Proteins in a nuclear extract of human REH B-cell precursor leukemia cells [1-275 of 1376]

REH is a human B-cell precursor acute lymphoblastic leukemia line, and the parental line for the DUX4 experiments in this study. Nuclei were isolated with a mild detergent buffer and nuclear proteins extracted in high salt for label-free mass spectrometry.

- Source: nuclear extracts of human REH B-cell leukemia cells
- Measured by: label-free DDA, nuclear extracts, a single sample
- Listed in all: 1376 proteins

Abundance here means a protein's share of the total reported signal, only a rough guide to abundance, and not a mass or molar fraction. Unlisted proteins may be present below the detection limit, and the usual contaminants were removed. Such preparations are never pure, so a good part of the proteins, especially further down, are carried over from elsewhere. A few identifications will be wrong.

Actin, cytoplasmic 2 (ACTG1/ACTB): 110000 ppm, usual location: cytoplasm and cytoskeleton; Heterogeneous nuclear ribonucleoproteins A2/B1 (HNRNPA2B1): 46000 ppm, usual location: nucleus and nucleoplasm; Heterogeneous nuclear ribonucleoprotein A1 (HNRNPA1/HNRNPA1L2): 36000 ppm, usual location: nucleus and cytoplasm; Splicing factor, proline- and glutamine-rich (SFPQ): 28000 ppm, usual location: nucleus and cytoplasm; Heterogeneous nuclear ribonucleoprotein U (HNRNPU): 24000 ppm, usual location: nucleus and chromosome; Poly [ADP-ribose] polymerase 1 (PARP1): 22000 ppm, usual location: chromosome and nucleus; Nucleolin (NCL): 19000 ppm, usual location: nucleus and nucleolus; Nucleophosmin (NPM1): 17000 ppm, usual location: nucleus and nucleolus; DNA topoisomerase 2-beta (TOP2B): 16000 ppm, usual location: nucleus and nucleolus; Polypyrimidine tract-binding protein 1 (PTBP1): 16000 ppm, usual location: nucleus; Non-POU domain-containing octamer-binding protein (NONO): 16000 ppm, usual location: nucleus and nucleolus; Heterogeneous nuclear ribonucleoprotein D0 (HNRNPD): 13000 ppm, usual location: nucleus and cytoplasm; Heterogeneous nuclear ribonucleoprotein K (HNRNPK): 12000 ppm, usual location: cytoplasm and nucleus; RNA-binding protein FUS (FUS): 11000 ppm, usual location: nucleus; ATP-dependent RNA helicase A (DHX9): 11000 ppm, usual location: nucleus and nucleoplasm; DNA-dependent protein kinase catalytic subunit (PRKDC): 10000 ppm, usual location: nucleus and nucleolus; Heterogeneous nuclear ribonucleoprotein L (HNRNPL): 10000 ppm, usual location: nucleus and nucleoplasm; Matrin-3 (MATR3): 8700 ppm, usual location: nucleus; E3 ubiquitin-protein ligase UHRF1 (UHRF1): 8200 ppm, usual location: nucleus; THO complex subunit 4 (ALYREF): 7700 ppm, usual location: nucleus and cytoplasm; Heterogeneous nuclear ribonucleoprotein Q (SYNCRIP): 7700 ppm, usual location: cytoplasm and microsome; DNA topoisomerase 1 (TOP1): 7400 ppm, usual location: nucleus and nucleolus; Heterogeneous nuclear ribonucleoprotein A3 (HNRNPA3): 6800 ppm, usual location: nucleus; Interleukin enhancer-binding factor 3 (ILF3): 6700 ppm, usual location: nucleus and nucleolus; Serine/arginine-rich splicing factor 3 (SRSF3): 6600 ppm, usual location: nucleus and cytoplasm; Heterogeneous nuclear ribonucleoprotein H (HNRNPH1): 6300 ppm, usual location: nucleus and nucleoplasm; KH domain-containing, RNA-binding, signal transduction-associated protein 1 (KHDRBS1): 6200 ppm, usual location: nucleus and cytoplasm; Heat shock cognate 71 kDa protein (HSPA8): 5600 ppm, usual location: cytoplasm and melanosome; Spliceosome RNA helicase DDX39B (DDX39B): 5500 ppm, usual location: nucleus and cytoplasm.
Interleukin enhancer-binding factor 2 (ILF2): 5100 ppm, usual location: nucleus and nucleolus; Spectrin alpha chain, non-erythrocytic 1 (SPTAN1): 4700 ppm, usual location: cytoplasm and cytoskeleton; Small nuclear ribonucleoprotein Sm D1 (SNRPD1): 4700 ppm, usual location: cytoplasm and cytosol; Spectrin beta chain, non-erythrocytic 1 (SPTBN1): 4500 ppm, usual location: cytoplasm and cytoskeleton; Heterogeneous nuclear ribonucleoprotein R (HNRNPR): 4500 ppm, usual location: nucleus and microsome; Histone H2B type 1-M (H2BC14/H2BC15/H2BC9/…): 4400 ppm, usual location: nucleus and chromosome; Heterogeneous nuclear ribonucleoprotein M (HNRNPM): 4400 ppm, usual location: nucleus and nucleolus; Protein DEK (DEK): 4300 ppm, usual location: nucleus; Heterogeneous nuclear ribonucleoproteins C1/C2 (HNRNPC): 4300 ppm, usual location: nucleus; U1 small nuclear ribonucleoprotein A (SNRPA): 4200 ppm, usual location: nucleus; Pre-mRNA-processing-splicing factor 8 (PRPF8): 4100 ppm, usual location: nucleus; Thyroid hormone receptor-associated protein 3 (THRAP3): 4100 ppm, usual location: nucleus and nucleoplasm; Serine/arginine-rich splicing factor 1 (SRSF1): 4000 ppm, usual location: cytoplasm and nucleus; Histone H4 (H4C1): 4000 ppm, usual location: nucleus and chromosome; Heterogeneous nuclear ribonucleoprotein A0 (HNRNPA0): 4000 ppm, usual location: nucleus; ELAV-like protein 1 (ELAVL1): 3900 ppm, usual location: cytoplasm and nucleus; Probable ATP-dependent RNA helicase DDX17 (DDX17): 3600 ppm, usual location: nucleus and nucleolus; DNA topoisomerase 2-alpha (TOP2A): 3500 ppm, usual location: cytoplasm and nucleus; Vimentin (VIM): 3500 ppm, usual location: cytoplasm and cytoskeleton; ATP-dependent RNA helicase DDX3X (DDX3X/DDX3Y): 3500 ppm, usual location: cell membrane and nucleus; PC4 and SFRS1-interacting protein (PSIP1): 3400 ppm, usual location: nucleus; TATA-binding protein-associated factor 2N (TAF15): 3400 ppm, usual location: nucleus and cytoplasm; X-ray repair cross-complementing protein 5 (XRCC5): 3300 ppm, usual location: nucleus and nucleolus; Serine/arginine-rich splicing factor 7 (SRSF7): 3300 ppm, usual location: nucleus and cytoplasm; Histone H1.3 (H1-3): 3100 ppm, usual location: nucleus and chromosome; Bcl-2-associated transcription factor 1 (BCLAF1): 3100 ppm, usual location: cytoplasm and nucleus; U5 small nuclear ribonucleoprotein 200 kDa helicase (SNRNP200): 3000 ppm, usual location: nucleus; U1 small nuclear ribonucleoprotein 70 kDa (SNRNP70): 3000 ppm, usual location: nucleus and nucleoplasm; Probable ATP-dependent RNA helicase DDX5 (DDX5): 3000 ppm, usual location: nucleus and nucleolus.
RNA-binding motif protein, X chromosome (RBMX/RBMXL1): 3000 ppm, usual location: nucleus; Eukaryotic initiation factor 4A-III (EIF4A3): 3000 ppm, usual location: nucleus and cytoplasm; X-ray repair cross-complementing protein 6 (XRCC6): 2900 ppm, usual location: nucleus and chromosome; Serine/arginine-rich splicing factor 6 (SRSF6): 2900 ppm, usual location: nucleus; rRNA 2'-O-methyltransferase fibrillarin (FBL): 2600 ppm, usual location: nucleus and nucleolus; Nuclear mitotic apparatus protein 1 (NUMA1): 2500 ppm, usual location: nucleus and nucleoplasm; Splicing factor 3B subunit 1 (SF3B1): 2500 ppm, usual location: nucleus; Apoptotic chromatin condensation inducer in the nucleus (ACIN1): 2500 ppm, usual location: nucleus and nucleoplasm; Gamma-interferon-inducible protein 16 (IFI16): 2400 ppm, usual location: nucleus and cytoplasm; Serine/threonine-protein phosphatase PP1-alpha catalytic subunit (PPP1CA): 2400 ppm, usual location: cytoplasm and nucleus; Elongation factor 1-alpha 1 (EEF1A1/EEF1A1P5): 2400 ppm, usual location: cytoplasm and nucleus; Histone H1.5 (H1-5): 2400 ppm, usual location: nucleus and chromosome; RNA-binding protein 3 (RBM3): 2300 ppm, usual location: nucleus and cytoplasm; Alpha-actinin-4 (ACTN4): 2300 ppm, usual location: nucleus and cytoplasm; Splicing factor U2AF 65 kDa subunit (U2AF2): 2300 ppm, usual location: nucleus; General transcription factor II-I (GTF2I): 2300 ppm, usual location: cytoplasm and nucleus; 116 kDa U5 small nuclear ribonucleoprotein component (EFTUD2): 2300 ppm, usual location: nucleus; Pre-mRNA-processing factor 19 (PRPF19): 2300 ppm, usual location: nucleus and nucleoplasm; Phostensin (PPP1R18): 2300 ppm, usual location: cytoplasm and cytoskeleton; Drebrin (DBN1): 2200 ppm, usual location: cytoplasm and cell projection; Transformer-2 protein homolog beta (TRA2B): 2200 ppm, usual location: nucleus; Serine/threonine-protein kinase VRK1 (VRK1): 2200 ppm, usual location: nucleus and cytoplasm; Sister chromatid cohesion protein PDS5 homolog A (PDS5A): 2100 ppm, usual location: nucleus; Protein RCC2 (RCC2): 2100 ppm, usual location: nucleus and nucleolus; Pre-mRNA-processing factor 40 homolog A (PRPF40A): 2100 ppm, usual location: nucleus; Heterogeneous nuclear ribonucleoprotein A/B (HNRNPAB): 2000 ppm, usual location: nucleus and cytoplasm; Histone-binding protein RBBP4 (RBBP4): 2000 ppm, usual location: nucleus and chromosome; Apoptosis inhibitor 5 (API5): 2000 ppm, usual location: nucleus and cytoplasm; Small nuclear ribonucleoprotein Sm D3 (SNRPD3): 2000 ppm, usual location: cytoplasm and cytosol.
Scaffold attachment factor B2 (SAFB2): 2000 ppm, usual location: cytoplasm and nucleus; Cold-inducible RNA-binding protein (CIRBP): 1900 ppm, usual location: nucleus and nucleoplasm; RuvB-like 2 (RUVBL2): 1900 ppm, usual location: nucleus and nucleoplasm; Peptidyl-prolyl cis-trans isomerase B (PPIB): 1900 ppm, usual location: virion and endoplasmic reticulum; YLP motif-containing protein 1 (YLPM1): 1900 ppm, usual location: nucleus; Splicing factor 3B subunit 2 (SF3B2): 1800 ppm, usual location: nucleus; Transcription intermediary factor 1-beta (TRIM28): 1800 ppm, usual location: nucleus; RuvB-like 1 (RUVBL1): 1800 ppm, usual location: nucleus and nucleoplasm; Serrate RNA effector molecule homolog (SRRT): 1800 ppm, usual location: nucleus and nucleoplasm; Scaffold attachment factor B1 (SAFB): 1800 ppm, usual location: nucleus; Small nuclear ribonucleoprotein Sm D2 (SNRPD2): 1800 ppm, usual location: cytoplasm and cytosol; Nucleolar and coiled-body phosphoprotein 1 (NOLC1): 1700 ppm, usual location: nucleus and nucleolus; RNA-binding protein 39 (RBM39): 1700 ppm, usual location: nucleus; SWI/SNF-related matrix-associated actin-dependent regulator of chromatin subfamily A member 4 (SMARCA4): 1700 ppm, usual location: nucleus; RNA-binding protein 15 (RBM15): 1700 ppm, usual location: nucleus and nucleoplasm; Pre-mRNA-processing factor 6 (PRPF6): 1700 ppm, usual location: nucleus and nucleoplasm; Nucleolar transcription factor 1 (UBTF): 1700 ppm, usual location: nucleus and nucleolus; Heterogeneous nuclear ribonucleoprotein F (HNRNPF): 1600 ppm, usual location: nucleus and nucleoplasm; Histone H2A type 2-C (H2AC20/H2AC18): 1600 ppm, usual location: nucleus and chromosome; RNA-binding protein 14 (RBM14): 1600 ppm, usual location: nucleus and nucleolus; Histone H3.2 (H3C15/H3-3A/H3C1/…): 1600 ppm, usual location: nucleus and chromosome; Exportin-2 (CSE1L): 1600 ppm, usual location: cytoplasm and nucleus; Small nuclear ribonucleoprotein E (SNRPE): 1500 ppm, usual location: cytoplasm and cytosol; Lymphoid enhancer-binding factor 1 (LEF1): 1500 ppm, usual location: nucleus; High mobility group protein B2 (HMGB2): 1500 ppm, usual location: nucleus and chromosome; Mediator of DNA damage checkpoint protein 1 (MDC1): 1500 ppm, usual location: nucleus and chromosome; Ubiquitin carboxyl-terminal hydrolase 39 (USP39): 1500 ppm, usual location: nucleus; Nucleolar protein 56 (NOP56): 1500 ppm, usual location: nucleus and nucleolus; Chromodomain-helicase-DNA-binding protein 4 (CHD4): 1500 ppm, usual location: nucleus and cytoplasm.
Poly(U)-binding-splicing factor PUF60 (PUF60): 1500 ppm, usual location: nucleus; Splicing factor 3A subunit 1 (SF3A1): 1500 ppm, usual location: nucleus; SAP domain-containing ribonucleoprotein (SARNP): 1400 ppm, usual location: nucleus; Splicing factor 3B subunit 3 (SF3B3): 1400 ppm, usual location: nucleus; Heterogeneous nuclear ribonucleoprotein H3 (HNRNPH3): 1400 ppm, usual location: nucleus; Lamina-associated polypeptide 2, isoform alpha (TMPO): 1400 ppm, usual location: nucleus and chromosome; Transcription factor COE1 (EBF1/EBF3): 1400 ppm, usual location: nucleus; Nucleoprotein TPR (TPR): 1400 ppm, usual location: nucleus and nuclear pore complex; Actin-like protein 6A (ACTL6A): 1400 ppm, usual location: nucleus; Signal recognition particle 14 kDa protein (SRP14): 1400 ppm, usual location: cytoplasm; RNA cytidine acetyltransferase (NAT10): 1300 ppm, usual location: nucleus and nucleolus; Sister chromatid cohesion protein PDS5 homolog B (PDS5B): 1300 ppm, usual location: nucleus; Proliferation marker protein Ki-67 (MKI67): 1300 ppm, usual location: chromosome and nucleus; FACT complex subunit SSRP1 (SSRP1): 1300 ppm, usual location: nucleus and nucleolus; RNA-binding protein 25 (RBM25): 1200 ppm, usual location: nucleus and cytoplasm; DNA mismatch repair protein Msh2 (MSH2): 1200 ppm, usual location: nucleus and chromosome; Host cell factor 1 (HCFC1): 1200 ppm, usual location: cytoplasm and nucleus; Cell division cycle 5-like protein (CDC5L): 1200 ppm, usual location: nucleus and cytoplasm; Ras GTPase-activating-like protein IQGAP1 (IQGAP1): 1200 ppm, usual location: cell membrane and nucleus; Polyadenylate-binding protein 2 (PABPN1): 1200 ppm, usual location: nucleus and cytoplasm; Homeobox protein cut-like 1 (CUX1): 1200 ppm, usual location: nucleus; Tubulin beta chain (TUBB): 1200 ppm, usual location: cytoplasm and cytoskeleton; SWI/SNF complex subunit SMARCC1 (SMARCC1): 1200 ppm, usual location: nucleus and cytoplasm; H/ACA ribonucleoprotein complex subunit DKC1 (DKC1): 1200 ppm, usual location: nucleus and nucleolus; DNA (cytosine-5)-methyltransferase 1 (DNMT1): 1100 ppm, usual location: nucleus; FACT complex subunit SPT16 (SUPT16H): 1100 ppm, usual location: nucleus and chromosome; GTP-binding nuclear protein Ran (RAN): 1100 ppm, usual location: nucleus and cytoplasm; THO complex subunit 2 (THOC2): 1100 ppm, usual location: nucleus and cytoplasm; Paraspeckle component 1 (PSPC1): 1100 ppm, usual location: nucleus and nucleolus.
Activated RNA polymerase II transcriptional coactivator p15 (SUB1): 1100 ppm, usual location: nucleus; SWI/SNF-related matrix-associated actin-dependent regulator of chromatin subfamily A member 5 (SMARCA5): 1100 ppm, usual location: nucleus and chromosome; TP53-binding protein 1 (TP53BP1): 1000 ppm, usual location: nucleus and chromosome; SWI/SNF complex subunit SMARCC2 (SMARCC2): 1000 ppm, usual location: nucleus; Probable ATP-dependent RNA helicase DDX23 (DDX23): 1000 ppm, usual location: nucleus and chromosome; 5'-3' exoribonuclease 2 (XRN2): 1000 ppm, usual location: nucleus and nucleolus; Mitotic checkpoint protein BUB3 (BUB3): 990 ppm, usual location: nucleus and chromosome; Heat shock protein HSP 90-alpha (HSP90AA1): 980 ppm, usual location: nucleus and cytoplasm; Transcription elongation regulator 1 (TCERG1): 980 ppm, usual location: nucleus; Small nuclear ribonucleoprotein-associated proteins B and B' (SNRPB/SNRPN): 980 ppm, usual location: cytoplasm and cytosol; 60 kDa heat shock protein, mitochondrial (HSPD1): 960 ppm, usual location: mitochondrion; U4/U6 small nuclear ribonucleoprotein Prp3 (PRPF3): 960 ppm, usual location: nucleus; RNA-binding protein with serine-rich domain 1 (RNPS1): 950 ppm, usual location: nucleus and cytoplasm; Peptidyl-prolyl cis-trans isomerase A (PPIA): 950 ppm, usual location: cytoplasm and secreted; U4/U6.U5 tri-snRNP-associated protein 1 (SART1): 950 ppm, usual location: nucleus; Tubulin alpha-1B chain (TUBA1B/TUBA1C/TUBA4A): 940 ppm, usual location: cytoplasm and cytoskeleton; Moesin (MSN): 930 ppm, usual location: cell membrane and cytoplasm; DAZ-associated protein 1 (DAZAP1): 920 ppm, usual location: cytoplasm and nucleus; ATP-dependent RNA helicase DDX39A (DDX39A): 920 ppm, usual location: nucleus and cytoplasm; Cleavage and polyadenylation specificity factor subunit 5 (NUDT21): 900 ppm, usual location: nucleus and cytoplasm; Nucleolar protein 58 (NOP58): 890 ppm, usual location: nucleus and nucleolus; U2 snRNP-associated SURP motif-containing protein (U2SURP): 890 ppm, usual location: nucleus; 28S rRNA (cytosine(4447)-C(5))-methyltransferase (NOP2): 890 ppm, usual location: nucleus and nucleolus; Treacle protein (TCOF1): 890 ppm, usual location: nucleus and nucleolus; Nucleolysin TIAR (TIAL1): 890 ppm, usual location: nucleus and cytoplasm; DNA-binding protein Ikaros (IKZF1): 890 ppm, usual location: nucleus and cytoplasm; Splicing factor 3A subunit 3 (SF3A3): 880 ppm, usual location: nucleus; Cofilin-1 (CFL1): 880 ppm, usual location: nucleus and cytoplasm; Cleavage and polyadenylation specificity factor subunit 1 (CPSF1): 870 ppm, usual location: nucleus and nucleoplasm.
Structural maintenance of chromosomes protein 1A (SMC1A): 860 ppm, usual location: nucleus and chromosome; Probable ATP-dependent RNA helicase DDX46 (DDX46): 850 ppm, usual location: nucleus and cajal body; Nuclear RNA export factor 1 (NXF1): 850 ppm, usual location: nucleus and nucleoplasm; Spermatid perinuclear RNA-binding protein (STRBP): 840 ppm, usual location: cytoplasm; Targeting protein for Xklp2 (TPX2): 840 ppm, usual location: nucleus and cytoplasm; ATPase family AAA domain-containing protein 3A (ATAD3A): 830 ppm, usual location: mitochondrion; Histone H1.10 (H1-10): 810 ppm, usual location: nucleus and chromosome; Serine/arginine-rich splicing factor 9 (SRSF9): 810 ppm, usual location: nucleus; ATP-binding cassette sub-family F member 1 (ABCF1): 810 ppm, usual location: cytoplasm and nucleus; Bromodomain-containing protein 4 (BRD4): 790 ppm, usual location: nucleus and chromosome; Regulator of chromosome condensation (RCC1): 780 ppm, usual location: nucleus and chromosome; U4/U6 small nuclear ribonucleoprotein Prp4 (PRPF4): 770 ppm, usual location: nucleus; Splicing factor 1 (SF1): 770 ppm, usual location: nucleus; Histone deacetylase 2 (HDAC2): 760 ppm, usual location: nucleus and cytoplasm; Cytokine-like nuclear factor N-PAC (GLYR1): 750 ppm, usual location: nucleus and chromosome; Heterogeneous nuclear ribonucleoprotein U-like protein 2 (HNRNPUL2): 750 ppm, usual location: nucleus; ATP-dependent RNA helicase DDX18 (DDX18): 750 ppm, usual location: nucleus and nucleolus; U2 small nuclear ribonucleoprotein B'' (SNRPB2): 750 ppm, usual location: nucleus; Heterogeneous nuclear ribonucleoprotein D-like (HNRNPDL): 750 ppm, usual location: nucleus and cytoplasm; RNA-splicing ligase RtcB homolog (RTCB): 750 ppm, usual location: nucleus and cytoplasm; Paired amphipathic helix protein Sin3a (SIN3A): 740 ppm, usual location: nucleus and nucleolus; SAFB-like transcription modulator (SLTM): 740 ppm, usual location: nucleus; DNA mismatch repair protein Msh6 (MSH6): 740 ppm, usual location: nucleus and chromosome; THO complex subunit 1 (THOC1): 730 ppm, usual location: nucleus and nucleoplasm; Transformation/transcription domain-associated protein (TRRAP): 730 ppm, usual location: nucleus; Heterochromatin protein 1-binding protein 3 (HP1BP3): 730 ppm, usual location: nucleus and chromosome; Ribosomal RNA processing protein 1 homolog B (RRP1B): 730 ppm, usual location: nucleus and nucleolus; Serine/threonine-protein phosphatase 1 regulatory subunit 10 (PPP1R10): 730 ppm, usual location: nucleus and chromosome; Metastasis-associated protein MTA2 (MTA2): 730 ppm, usual location: nucleus.
Cell division cycle and apoptosis regulator protein 1 (CCAR1): 720 ppm, usual location: cytoplasm and perinuclear region; Protein polybromo-1 (PBRM1): 720 ppm, usual location: nucleus; Pinin (PNN): 710 ppm, usual location: nucleus and cell junction; ADP/ATP translocase 2 (SLC25A5): 700 ppm, usual location: mitochondrion and membrane; Insulin-like growth factor 2 mRNA-binding protein 1 (IGF2BP1): 690 ppm, usual location: nucleus and cytoplasm; F-actin-capping protein subunit alpha-1 (CAPZA1): 690 ppm, usual location: cytoplasm and cytoskeleton; ATP-dependent RNA helicase DHX15 (DHX15): 690 ppm, usual location: nucleus and nucleolus; Calcium homeostasis endoplasmic reticulum protein (CHERP): 680 ppm, usual location: cytoplasm and perinuclear region; Bromodomain adjacent to zinc finger domain protein 1A (BAZ1A): 680 ppm, usual location: nucleus; RNA-binding protein 10 (RBM10): 670 ppm, usual location: nucleus; U5 small nuclear ribonucleoprotein 40 kDa protein (SNRNP40): 670 ppm, usual location: nucleus; Polymerase delta-interacting protein 3 (POLDIP3): 670 ppm, usual location: nucleus and cytoplasm; Neprilysin (MME): 660 ppm, usual location: cell membrane; Guanine nucleotide-binding protein G(I)/G(S)/G(T) subunit beta-1 (GNB1): 660 ppm; Small ribosomal subunit protein uS13 (RPS18): 660 ppm, usual location: cytoplasm; Hematopoietic lineage cell-specific protein (HCLS1): 660 ppm, usual location: membrane and cytoplasm; Large ribosomal subunit protein uL4 (RPL4): 660 ppm, usual location: cytoplasm; Pre-mRNA 3'-end-processing factor FIP1 (FIP1L1): 660 ppm, usual location: nucleus; Cell cycle and apoptosis regulator protein 2 (CCAR2): 660 ppm, usual location: nucleus and cytoplasm; Ubiquitin carboxyl-terminal hydrolase 7 (USP7): 660 ppm, usual location: nucleus and cytoplasm; Death-inducer obliterator 1 (DIDO1): 650 ppm, usual location: cytoplasm and nucleus; High mobility group protein B1 (HMGB1): 650 ppm, usual location: nucleus and chromosome; Staphylococcal nuclease domain-containing protein 1 (SND1): 640 ppm, usual location: cytoplasm and nucleus; Serine/threonine-protein kinase PRP4 homolog (PRP4K): 630 ppm, usual location: nucleus and chromosome; Unconventional myosin-Ig (MYO1G): 630 ppm, usual location: cell membrane and cell projection; Histone deacetylase complex subunit SAP18 (SAP18): 630 ppm, usual location: nucleus and cytoplasm; Large ribosomal subunit protein uL30 (RPL7): 630 ppm, usual location: cytoplasm; ATP-dependent RNA helicase DDX1 (DDX1): 620 ppm, usual location: nucleus and cytoplasm; Flap endonuclease 1 (FEN1): 610 ppm, usual location: nucleus and nucleolus.
Small ribosomal subunit protein uS2 (RPSA/RPSA2): 610 ppm, usual location: cell membrane and cytoplasm; U4/U6 small nuclear ribonucleoprotein Prp31 (PRPF31): 610 ppm, usual location: nucleus and cajal body; Small ribosomal subunit protein uS15 (RPS13): 610 ppm, usual location: cytoplasm and nucleus; Parafibromin (CDC73): 610 ppm, usual location: nucleus; Kinesin-like protein KIFC1 (KIFC1): 600 ppm, usual location: nucleus and cytoplasm; Large ribosomal subunit protein uL3 (RPL3): 600 ppm, usual location: nucleus and nucleolus; RNA-binding protein 8A (RBM8A): 600 ppm, usual location: nucleus and cytoplasm; Small ribosomal subunit protein eS4, X isoform (RPS4X/RPS4Y2/RPS4Y1): 600 ppm, usual location: cytoplasm and nucleus; Pleiotropic regulator 1 (PLRG1): 590 ppm, usual location: nucleus; Structural maintenance of chromosomes protein 3 (SMC3): 590 ppm, usual location: nucleus and chromosome; Large ribosomal subunit protein eL15 (RPL15): 590 ppm, usual location: cytoplasm; WD40 repeat-containing protein SMU1 (SMU1): 590 ppm, usual location: cytoplasm and nucleus; U2 small nuclear ribonucleoprotein A' (SNRPA1): 590 ppm, usual location: nucleus; Large ribosomal subunit protein eL18 (RPL18): 580 ppm, usual location: cytoplasm and cytosol; THO complex subunit 6 (THOC6): 580 ppm, usual location: nucleus; Myc-associated zinc finger protein (MAZ): 570 ppm, usual location: nucleus; Protein RRP5 homolog (PDCD11): 570 ppm, usual location: nucleus and nucleolus; Serine/arginine-rich splicing factor 10 (SRSF10): 570 ppm, usual location: nucleus and cytoplasm; Protein virilizer homolog (VIRMA): 570 ppm, usual location: nucleus and nucleoplasm; Large ribosomal subunit protein eL6 (RPL6): 560 ppm, usual location: cytoplasm and cytosol; Cyclin-dependent kinase 11B (CDK11B/CDK11A): 560 ppm, usual location: cytoplasm and nucleus; TAR DNA-binding protein 43 (TARDBP): 560 ppm, usual location: nucleus and cytoplasm; Replication factor C subunit 1 (RFC1): 560 ppm, usual location: nucleus; THO complex subunit 5 (THOC5): 560 ppm, usual location: nucleus and cytoplasm; Ubiquitin-ribosomal protein eL40 fusion protein (UBA52/RPS27A/UBB/…): 560 ppm, usual location: cytoplasm and nucleus; Cleavage and polyadenylation specificity factor subunit 2 (CPSF2): 560 ppm, usual location: nucleus; Protein mago nashi homolog 2 (MAGOHB/MAGOH): 550 ppm, usual location: nucleus; Non-selective voltage-gated ion channel VDAC1 (VDAC1): 550 ppm, usual location: mitochondrion and cell membrane; Double-stranded RNA-specific adenosine deaminase (ADAR): 550 ppm, usual location: cytoplasm and nucleus.
PHD finger protein 6 (PHF6): 550 ppm, usual location: nucleus and nucleolus; Chromobox protein homolog 3 (CBX3): 540 ppm, usual location: nucleus; Nucleolar and spindle-associated protein 1 (NUSAP1): 540 ppm, usual location: cytoplasm and nucleus; Small nuclear ribonucleoprotein G (SNRPG/SNRPGP15): 540 ppm, usual location: cytoplasm and cytosol; Serine/arginine-rich splicing factor 5 (SRSF5): 540 ppm, usual location: nucleus; Small ribosomal subunit protein eS1 (RPS3A): 540 ppm, usual location: cytoplasm and nucleus; Myb-binding protein 1A (MYBBP1A): 530 ppm, usual location: cytoplasm and nucleus; Serine/arginine repetitive matrix protein 2 (SRRM2): 530 ppm, usual location: nucleus; RNA-binding protein Raly (RALY): 530 ppm, usual location: nucleus; ADP/ATP translocase 3 (SLC25A6): 520 ppm, usual location: mitochondrion and membrane; Leucine-rich PPR motif-containing protein, mitochondrial (LRPPRC): 520 ppm, usual location: mitochondrion and nucleus; Cleavage and polyadenylation specificity factor subunit 7 (CPSF7): 520 ppm, usual location: nucleus and cytoplasm; Signal-induced proliferation-associated protein 1 (SIPA1): 520 ppm, usual location: nucleus and cytoplasm; Importin subunit alpha-1 (KPNA2): 520 ppm, usual location: cytoplasm and nucleus.

Alongside hnRNPs and splicing factors, the list includes DNA topoisomerases (TOP2B, TOP2A, TOP1) and the replication-linked methylation regulator UHRF1, consistent with proliferating cells. MME (CD10), a classic surface marker of precursor B-ALL, is detected. Cytoplasmic actin is very prominent, so the fraction carries cytoskeletal material.